LOC106577905, ATP-dependent RNA helicase in Salmo salar [A0A1S3N962]

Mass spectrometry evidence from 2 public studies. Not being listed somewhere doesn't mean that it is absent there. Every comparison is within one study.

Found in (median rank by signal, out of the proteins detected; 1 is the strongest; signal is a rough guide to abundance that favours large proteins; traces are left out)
- pituitary gland	rank 51 of 9400 (1 study)
- telencephalon	rank 150 of 9700 (1 study)
- cerebellum	rank 170 of 9300 (1 study)
- optic tectum	rank 220 of 9400 (1 study)
- medulla oblongata	rank 240 of 9100 (1 study)
- skin mucus	rank 170 of 860 (1 study)